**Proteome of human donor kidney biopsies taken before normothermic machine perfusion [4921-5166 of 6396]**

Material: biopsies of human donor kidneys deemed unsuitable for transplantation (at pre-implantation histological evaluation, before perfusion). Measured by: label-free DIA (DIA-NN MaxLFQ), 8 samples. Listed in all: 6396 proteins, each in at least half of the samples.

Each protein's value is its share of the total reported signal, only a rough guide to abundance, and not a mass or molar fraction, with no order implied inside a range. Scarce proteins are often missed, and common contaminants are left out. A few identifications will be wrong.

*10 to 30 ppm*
ATP-binding cassette sub-family A member 6 (ABCA6) [Q8N139]; Actin-related protein 3B (ACTR3B) [Q9P1U1]; Adhesion G protein-coupled receptor L4 (ADGRL4) [Q9HBW9]; N(4)-(beta-N-acetylglucosaminyl)-L-asparaginase (AGA) [P20933]; Anaphase-promoting complex subunit 2 (ANAPC2) [Q9UJX6]; Anaphase-promoting complex subunit 7 (ANAPC7) [Q9UJX3]; Serine/threonine-protein phosphatase 6 regulatory ankyrin repeat subunit A (ANKRD28) [O15084]; Anoctamin-9 (ANO9) [A1A5B4]; AP-5 complex subunit mu-1 (AP5M1) [Q9H0R1]; Gamma-secretase subunit APH-1A (APH1A) [Q96BI3]; ADP-ribosylation factor GTPase-activating protein 3 (ARFGAP3) [Q9NP61]; Rho GTPase-activating protein 10 (ARHGAP10) [A1A4S6]; Rho GTPase-activating protein 12 (ARHGAP12) [Q8IWW6]; Rho GTPase-activating protein 26 (ARHGAP26) [Q9UNA1]; Rho GTPase-activating protein 45 (ARHGAP45) [Q92619].
Rho guanine nucleotide exchange factor 28 (ARHGEF28) [Q8N1W1]; Rho guanine nucleotide exchange factor 37 (ARHGEF37) [A1IGU5]; ADP-ribosylation factor-like protein 2-binding protein (ARL2BP) [Q9Y2Y0]; Armadillo repeat-containing protein 6 (ARMC6) [Q6NXE6]; Beta-arrestin-1 (ARRB1) [P49407]; Autophagy-related protein 9A (ATG9A) [Q7Z3C6]; Phospholipid-transporting ATPase IC (ATP8B1) [O43520]; Transcriptional regulator ATRX (ATRX) [P46100]; BRCA2 and CDKN1A-interacting protein (BCCIP) [Q9P287]; BMP-2-inducible protein kinase (BMP2K) [Q9NSY1]; Bone morphogenetic protein receptor type-2 (BMPR2) [Q13873]; BCL2/adenovirus E1B 19 kDa protein-interacting protein 3-like (BNIP3L) [O60238]; Integrator complex assembly factor BRAT1 (BRAT1) [Q6PJG6]; BTB/POZ domain-containing protein 2 (BTBD2) [Q9BX70]; Bystin (BYSL) [Q13895].
Coiled-coil domain-containing protein 43 (CCDC43) [Q96MW1]; CCN family member 2 (CCN2) [P29279]; Cyclin-dependent kinase 7 (CDK7) [P50613]; Centrosomal protein of 112 kDa (CEP112) [Q8N8E3]; Centrosomal protein of 44 kDa (CEP44) [Q9C0F1]; Carboxylesterase 3 (CES3) [Q6UWW8]; Rab proteins geranylgeranyltransferase component A 1 (CHM) [P24386]; Probable cytosolic iron-sulfur protein assembly protein CIAO1 (CIAO1) [O76071]; Claudin-8 (CLDN8) [P56748]; C-Maf-inducing protein (CMIP) [Q8IY22]; CCR4-NOT transcription complex subunit 3 (CNOT3) [O75175]; Protein cordon-bleu (COBL) [O75128]; Collagen alpha-2(V) chain (COL5A2) [P05997]; COP9 signalosome complex subunit 6 (COPS6) [Q7L5N1]; Cysteine-rich motor neuron 1 protein (CRIM1) [Q9NZV1].
Stromal cell-derived factor 1 (CXCL12) [P48061]; Cytochrome P450 3A5 (CYP3A5) [P20815]; Cytochrome P450 4V2 (CYP4V2) [Q6ZWL3]; Diacylglycerol lipase-beta (DAGLB) [Q8NCG7]; Death-associated protein kinase 3 (DAPK3) [O43293]; DDB1- and CUL4-associated factor 5 (DCAF5) [Q96JK2]; DDB1- and CUL4-associated factor 6 (DCAF6) [Q58WW2]; mRNA-decapping enzyme 1B (DCP1B) [Q8IZD4]; DCN1-like protein 3 (DCUN1D3) [Q8IWE4]; Differentially expressed in FDCP 6 homolog (DEF6) [Q9H4E7]; DENN domain-containing protein 11 (DENND11) [A4D1U4]; Death-inducer obliterator 1 (DIDO1) [Q9BTC0]; Disco-interacting protein 2 homolog A (DIP2A) [Q14689]; Disks large homolog 3 (DLG3) [Q92796]; Dynamin-binding protein (DNMBP) [Q6XZF7].
Deoxynucleotidyltransferase terminal-interacting protein 1 (DNTTIP1) [Q9H147]; Protein C-mannosyl-transferase DPY19L3 (DPY19L3) [Q6ZPD9]; Transcription factor E2F4 (E2F4) [Q16254]; EH domain-binding protein 1 (EHBP1) [Q8NDI1]; Eukaryotic translation initiation factor 1b (EIF1B) [O60739]; Transcription and mRNA export factor ENY2 (ENY2) [Q9NPA8]; Exosome complex component 10 (EXOSC10) [Q01780]; FERM, ARHGEF and pleckstrin domain-containing protein 2 (FARP2) [O94887]; Tumor necrosis factor receptor superfamily member 6 (FAS) [P25445]; F-box only protein 22 (FBXO22) [Q8NEZ5]; Tyrosine-protein kinase Fes/Fps (FES) [P07332]; Filamin A-interacting protein 1-like (FILIP1L) [Q4L180]; Fucose-1-phosphate guanylyltransferase (FPGT) [O14772]; FERM domain-containing protein 3 (FRMD3) [A2A2Y4]; pre-rRNA 2'-O-ribose RNA methyltransferase FTSJ3 (FTSJ3) [Q8IY81].
Transcriptional repressor p66-beta (GATAD2B) [Q8WXI9]; Growth/differentiation factor 15 (GDF15) [Q99988]; Glucose-fructose oxidoreductase domain-containing protein 2 (GFOD2) [Q3B7J2]; ADP-ribosylation factor-binding protein GGA3 (GGA3) [Q9NZ52]; GTPase IMAP family member 1 (GIMAP1) [Q8WWP7]; Guanine nucleotide-binding protein subunit alpha-12 (GNA12) [Q03113]; Guanine nucleotide-binding protein G(i) subunit alpha-3 (GNAI3) [P08754]; Guanine nucleotide-binding protein G(z) subunit alpha (GNAZ) [P19086]; G protein pathway suppressor 2 (GPS2) [Q13227]; Eukaryotic peptide chain release factor GTP-binding subunit ERF3B (GSPT2) [Q8IYD1]; Maleylacetoacetate isomerase (GSTZ1) [O43708]; Granzyme A (GZMA) [P12544]; Hematopoietic lineage cell-specific protein (HCLS1) [P14317]; Histone deacetylase 3 (HDAC3) [O15379]; HEAT repeat-containing protein 5A (HEATR5A) [Q86XA9].
E3 ubiquitin-protein ligase HECW1 (HECW1) [Q76N89]; E3 ubiquitin-protein ligase HERC2 (HERC2) [O95714]; Biotin--protein ligase (HLCS) [P50747]; BLOC-2 complex member HPS3 (HPS3) [Q969F9]; Intercellular adhesion molecule 3 (ICAM3) [P32942]; Isocitrate dehydrogenase [NAD] subunit gamma, mitochondrial (IDH3G) [P51553]; Intraflagellar transport protein 52 homolog (IFT52) [Q9Y366]; Intraflagellar transport protein 56 (IFT56) [A0AVF1]; Immunoglobulin kappa variable 3D-15 (IGKV3D-15) [A0A087WSY6]; Inhibin beta E chain (INHBE) [P58166]; Inositol polyphosphate 1-phosphatase (INPP1) [P49441]; Inositol polyphosphate-4-phosphatase type I A (INPP4A) [Q96PE3]; Phosphatidylinositide phosphatase SAC2 (INPP5F) [Q9Y2H2]; Importin-11 (IPO11) [Q9UI26]; Interferon regulatory factor 5 (IRF5) [Q13568].
Integrin alpha-9 (ITGA9) [Q13797]; Keratinocyte-associated transmembrane protein 2 (KCT2) [Q8NC54]; Kelch domain-containing protein 9 (KLHDC9) [Q8NEP7]; Importin subunit alpha-3 (KPNA4) [O00629]; Apolipoprotein(a) (LPA) [P08519]; Leucine-rich repeat and WD repeat-containing protein 1 (LRWD1) [Q9UFC0]; Lymphocyte-specific protein 1 (LSP1) [P33241]; E3 ubiquitin-protein ligase listerin (LTN1) [O94822]; MAM domain-containing protein 2 (MAMDC2) [Q7Z304]; Beta-mannosidase (MANBA) [O00462]; Mitogen-activated protein kinase kinase kinase 4 (MAP3K4) [Q9Y6R4]; Mitogen-activated protein kinase kinase kinase kinase 5 (MAP4K5) [Q9Y4K4]; MAP7 domain-containing protein 1 (MAP7D1) [Q3KQU3]; Target of rapamycin complex 2 subunit MAPKAP1 (MAPKAP1) [Q9BPZ7]; Microtubule-associated serine/threonine-protein kinase 4 (MAST4) [O15021].
Myoglobin (MB) [P02144]; Muscleblind-like protein 2 (MBNL2) [Q5VZF2]; DNA replication licensing factor MCM7 (MCM7) [P33993]; Mediator of RNA polymerase II transcription subunit 17 (MED17) [Q9NVC6]; Mitochondrial genome maintenance exonuclease 1 (MGME1) [Q9BQP7]; MICAL-like protein 2 (MICALL2) [Q8IY33]; Protein ENL (MLLT1) [Q03111]; Maestro heat-like repeat-containing protein family member 1 (MROH1) [Q8NDA8]; Large ribosomal subunit protein uL15m (MRPL15) [Q9P015]; Macrophage scavenger receptor types I and II (MSR1) [P21757]; Bifunctional methylenetetrahydrofolate dehydrogenase/cyclohydrolase, mitochondrial (MTHFD2) [P13995]; Interferon-induced GTP-binding protein Mx2 (MX2) [P20592]; Unconventional myosin-IXb (MYO9B) [Q13459]; Nectin-1 (NECTIN1) [Q15223]; Nectin-3 (NECTIN3) [Q9NQS3].
Protein NEDD1 (NEDD1) [Q8NHV4]; E3 ubiquitin-protein ligase NEDD4 (NEDD4) [P46934]; Neudesin (NENF) [Q9UMX5]; Neogenin (NEO1) [Q92859]; Protein NipSnap homolog 3B (NIPSNAP3B) [Q9BS92]; NF-kappa-B-repressing factor (NKRF) [O15226]; Nucleolar complex protein 4 homolog (NOC4L) [Q9BVI4]; Nucleolar protein 9 (NOP9) [Q86U38]; GATOR1 complex protein NPRL3 (NPRL3) [Q12980]; Non-structural maintenance of chromosomes element 1 homolog (NSMCE1) [Q8WV22]; 2-oxoglutarate and iron-dependent oxygenase domain-containing protein 2 (OGFOD2) [Q6N063]; Oxysterol-binding protein-related protein 10 (OSBPL10) [Q9BXB5]; Oxysterol-binding protein-related protein 6 (OSBPL6) [Q9BZF3]; Paladin (PALD1) [Q9ULE6]; Pappalysin-1 (PAPPA) [Q13219].
Protein mono-ADP-ribosyltransferase PARP10 (PARP10) [Q53GL7]; Gamma-parvin (PARVG) [Q9HBI0]; mRNA (2'-O-methyladenosine-N(6)-)-methyltransferase (PCIF1) [Q9H4Z3]; Dual specificity calcium/calmodulin-dependent 3',5'-cyclic nucleotide phosphodiesterase 1A (PDE1A) [P54750]; Glucose 1,6-bisphosphate synthase (PGM2L1) [Q6PCE3]; Phosphorylated adapter RNA export protein (PHAX) [Q9H814]; Polyhomeotic-like protein 3 (PHC3) [Q8NDX5]; Phosphorylase b kinase regulatory subunit alpha, skeletal muscle isoform (PHKA1) [P46020]; Progesterone-induced-blocking factor 1 (PIBF1) [Q8WXW3]; Plexin-D1 (PLXND1) [Q9Y4D7]; Protein O-mannosyl-transferase 1 (POMT1) [Q9Y6A1]; Serine/threonine-protein phosphatase 2A regulatory subunit B'' subunit alpha (PPP2R3A) [Q06190]; Serine/threonine-protein phosphatase 2B catalytic subunit gamma isoform (PPP3CC) [P48454]; E3 ubiquitin-protein ligase parkin (PRKN) [O60260]; Proteasome subunit beta type-10 (PSMB10) [P40306].
Phosphatidylserine synthase 2 (PTDSS2) [Q9BVG9]; Tyrosine-protein phosphatase non-receptor type 3 (PTPN3) [P26045]; Receptor-type tyrosine-protein phosphatase beta (PTPRB) [P23467]; Pumilio homolog 1 (PUM1) [Q14671]; Pumilio homolog 3 (PUM3) [Q15397]; Ras-related protein Rab-1A (RAB1A) [P62820]; RAS protein activator like-3 (RASAL3) [Q86YV0]; Ras-specific guanine nucleotide-releasing factor 2 (RASGRF2) [O14827]; Ras association domain-containing protein 2 (RASSF2) [P50749]; Ribonucleoprotein PTB-binding 1 (RAVER1) [Q8IY67]; Ras-related and estrogen-regulated growth inhibitor (RERG) [Q96A58]; Regulator of MON1-CCZ1 complex (RMC1) [Q96DM3]; Ribosomal protein eL42-like (RPL36AL) [Q969Q0]; Ribosomal protein uL30-like (RPL7L1) [Q6DKI1]; Pseudouridylate synthase RPUSD4, mitochondrial (RPUSD4) [Q96CM3].
Remodeling and spacing factor 1 (RSF1) [Q96T23]; Replication termination factor 2 (RTF2) [Q9BY42]; Retinoic acid receptor RXR-alpha (RXRA) [P19793]; Histone deacetylase complex subunit SAP18 (SAP18) [O00422]; Septin-1 (SEPTIN1) [Q8WYJ6]; Sestrin-2 (SESN2) [P58004]; Splicing factor 1 (SF1) [Q15637]; Protein shortage in chiasmata 1 ortholog (SHOC1) [Q5VXU9]; Signal-induced proliferation-associated 1-like protein 3 (SIPA1L3) [O60292]; Thiamine transporter 2 (SLC19A3) [Q9BZV2]; Organic cation/carnitine transporter 2 (SLC22A5) [O76082]; Mitochondrial nicotinamide adenine dinucleotide transporter SLC25A52 (SLC25A52) [Q3SY17]; Adenosine 3'-phospho 5'-phosphosulfate transporter 1 (SLC35B2) [Q8TB61]; Serine/threonine-protein kinase SMG1 (SMG1) [Q96Q15]; Msx2-interacting protein (SPEN) [Q96T58].
Sphingosine kinase 2 (SPHK2) [Q9NRA0]; SPRY domain-containing protein 3 (SPRYD3) [Q8NCJ5]; Sequestosome-1 (SQSTM1) [Q13501]; Serine/threonine-protein kinase 4 (STK4) [Q13043]; Syntaxin-binding protein 4 (STXBP4) [Q6ZWJ1]; Sulfotransferase 1A3 (SULT1A3) [P0DMM9]; Pre-mRNA-splicing factor SYF2 (SYF2) [O95926]; Nesprin-3 (SYNE3) [Q6ZMZ3]; Synaptogyrin-1 (SYNGR1) [O43759]; TBC1 domain family member 2A (TBC1D2) [Q9BYX2]; F-box-like/WD repeat-containing protein TBL1X (TBL1X) [O60907]; Transducin beta-like protein 3 (TBL3) [Q12788]; Mitochondrial import inner membrane translocase subunit Tim29 (TIMM29) [Q9BSF4]; Bax inhibitor 1 (TMBIM6) [P55061]; Transmembrane protein 102 (TMEM102) [Q8N9M5].
Transmembrane protein 168 (TMEM168) [Q9H0V1]; Insulin-like growth factor-binding protein 3 receptor (TMEM219) [Q86XT9]; Membralin (TMEM259) [Q4ZIN3]; Transmembrane protein 51 (TMEM51) [Q9NW97]; Tropomodulin-2 (TMOD2) [Q9NZR1]; Tumor necrosis factor alpha-induced protein 2 (TNFAIP2) [Q03169]; Trehalase (TREH) [O43280]; E3 ubiquitin-protein ligase TRIM13 (TRIM13) [O60858]; E3 ubiquitin-protein ligase TRIM15 (TRIM15) [Q9C019]; Tripartite motif-containing protein 5 (TRIM5) [Q9C035]; Telomerase RNA component interacting RNase (TRIR) [Q9BQ61]; tRNA (guanine(10)-N(2))-methyltransferase TRMT11 (TRMT11) [Q7Z4G4]; Transient receptor potential cation channel subfamily V member 4 (TRPV4) [Q9HBA0]; Pseudouridylate synthase TRUB2, mitochondrial (TRUB2) [O95900]; Tetratricopeptide repeat protein 28 (TTC28) [Q96AY4].
Tetratricopeptide repeat protein 36 (TTC36) [A6NLP5]; Tetratricopeptide repeat protein 4 (TTC4) [O95801]; Tetratricopeptide repeat protein 5 (TTC5) [Q8N0Z6]; Non-receptor tyrosine-protein kinase TYK2 (TYK2) [P29597]; Ubiquitin-associated domain-containing protein 1 (UBAC1) [Q9BSL1]; E3 ubiquitin-protein ligase UBR2 (UBR2) [Q8IWV8]; E3 ubiquitin-protein ligase UBR3 (UBR3) [Q6ZT12]; Uridine-cytidine kinase-like 1 (UCKL1) [Q9NWZ5]; Serine/threonine-protein kinase ULK3 (ULK3) [Q6PHR2]; Ubiquitin carboxyl-terminal hydrolase 19 (USP19) [O94966]; U3 small nucleolar RNA-associated protein 4 homolog (UTP4) [Q969X6]; Vacuolar protein sorting-associated protein 4B (VPS4B) [O75351]; Putative WAS protein family homolog 3 (WASH3P) [C4AMC7]; WD repeat-containing protein 26 (WDR26) [Q9H7D7]; tRNA (34-2'-O)-methyltransferase regulator WDR6 (WDR6) [Q9NNW5].
Xyloside xylosyltransferase 1 (XXYLT1) [Q8NBI6]; YTH domain-containing protein 1 (YTHDC1) [Q96MU7]; Protein zer-1 homolog (ZER1) [Q7Z7L7]; Zinc finger RNA-binding protein (ZFR) [Q96KR1]; Zinc finger FYVE domain-containing protein 26 (ZFYVE26) [Q68DK2]; Zinc finger SWIM domain-containing protein 8 (ZSWIM8) [A7E2V4].